## Mus musculus Slc16a7 (Monocarboxylate transporter 2)

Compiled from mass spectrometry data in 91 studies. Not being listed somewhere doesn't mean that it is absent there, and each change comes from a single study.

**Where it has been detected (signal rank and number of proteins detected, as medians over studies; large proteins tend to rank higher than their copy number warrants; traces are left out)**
sperm; rank 280 of 4200 (3 studies, 47 to 550)
small intestine; rank 1300 of 6900 (1 study)
primary neurons; rank 2100 of 9200 (1 study)
gastric epithelial cells; rank 1500 of 4400 (1 study)
testis; rank 1700 of 5500 (4 studies, 320 to 2500)
kidney; rank 2200 of 5800 (18 studies, middle half 1500 to 2600)
prostate; rank 1600 of 3100 (2 studies, 1600 to 1700)
submandibular gland; rank 1900 of 3900 (1 study)
stomach; rank 2800 of 7700 (3 studies, 1600 to 4800)
forearm bone; rank 2600 of 6400 (1 study)
pelvis; rank 2500 of 6100 (1 study)
pancreas; rank 2900 of 7400 (2 studies, 2800 to 3100)
prefrontal cortex; rank 2600 of 5700 (2 studies, 2600 to 2700)
liver; rank 2800 of 5700 (33 studies, middle half 2000 to 3300)
femur; rank 2900 of 6200 (1 study)
calvaria; rank 2500 of 4600 (1 study)
kidney tubules; rank 2900 of 6100 (2 studies, 2700 to 3100)
cultured hippocampal neurons; rank 2600 of 4400 (1 study)
striatum; rank 3600 of 8300 (2 studies, 3400 to 3800)
sublingual gland; rank 2500 of 3900 (1 study)
glomerulus; rank 2700 of 4200 (3 studies, 660 to 2800)
gonadal adipose tissue; rank 3300 of 6400 (1 study)
hepatocytes; rank 3500 of 7100 (2 studies, 2000 to 5100)
subcutaneous white adipose tissue; rank 3800 of 7100 (2 studies)
hippocampus; rank 4200 of 8400 (1 study)
thalamus; rank 4400 of 8800 (1 study)
brain; rank 4000 of 6900 (9 studies, middle half 3700 to 4300)
kidney glomerulus; rank 4700 of 8800 (1 study)
cortical neurons; rank 4000 of 6000 (1 study)
subcutaneous adipose tissue; rank 5400 of 8700 (1 study)
visceral adipose tissue; rank 5600 of 8700 (1 study)
cerebral cortex; rank 5800 of 8600 (1 study)
lung; rank 6800 of 9700 (1 study)

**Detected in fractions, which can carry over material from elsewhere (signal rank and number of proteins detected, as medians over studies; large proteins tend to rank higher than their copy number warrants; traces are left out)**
testis, extracellular vesicles; rank 18 of 500 (1 study)
liver, membranes; rank 480 of 3500 (1 study)
lung, nuclear extract; rank 1400 of 7400 (1 study)

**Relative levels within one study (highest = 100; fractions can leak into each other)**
kidney 100, liver 23, brain 18
kidney 100, liver 36, brain 29

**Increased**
4 weeks vs 1 week of age — kidney of C57BL/6J mice — 4.8x (n=10)

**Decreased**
4 weeks vs 1 week of age — brain of C57BL/6J mice — 1.5x (n=9)
lysolecithin lesion at 14 dpi vs no injection — corpus callosum of mice — 1.5x (n=5)
HPRT1 DsiRNA lipid nanoparticles vs no lipid nanoparticles, wild type — liver of mice — 2.4x (n=3)
hepatocyte Tsc1 knockout with RagA GTP vs wild type — livers of adult female mice after 24 h fasting — 2.1x (n=4)
Tmem232 knockout vs wild type — sperm from the cauda epididymis of 8-week-old male mice — 2.5x (n=3)
human aromatase overexpression (AROM+) vs wild type — testis of 11-month-old male mice — 2.2x (n=3)
Mov10l1 conditional knockout vs littermate control — testes of adult mice — 15x (n=5)

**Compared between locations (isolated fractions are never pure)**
kidney vs brain — Mus musculus — 5.5x higher (n=2)
kidney vs brain — Mus musculus — 3.4x higher (n=2)
liver vs brain — Mus musculus — 1.3x higher (n=2)

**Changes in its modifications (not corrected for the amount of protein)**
S214 phosphorylation (O70451): pilocarpine-induced status epilepticus vs mock treatment, both 4 h after, diazepam given to both — hippocampus of adult male C57BL/6N mice — 1.4x lower (n=4)
S214 phosphorylation (O70451): long-acting glucagon analogue vs vehicle, chow diet — liver of mice — 3.8x lower (n=4)
S218 phosphorylation (O70451): long-acting glucagon analogue vs vehicle, chow diet — liver of mice — 4.1x lower (n=4)
S445 phosphorylation (O70451): TrkC D240A;D242A knock-in vs wild type — cortex of 4-6 week-old mice — 2.2x lower (n=4)
S476 phosphorylation (O70451): pilocarpine-induced status epilepticus vs mock treatment, both 4 h after, diazepam given to both — hippocampus of adult male C57BL/6N mice — 1.5x higher (n=4)
T219 phosphorylation (O70451): pilocarpine-induced status epilepticus vs mock treatment, both 4 h after, diazepam given to both — hippocampus of adult male C57BL/6N mice — 1.3x lower (n=4)
T219 phosphorylation (O70451): long-acting glucagon analogue vs vehicle, chow diet — liver of mice — 3.1x lower (n=4)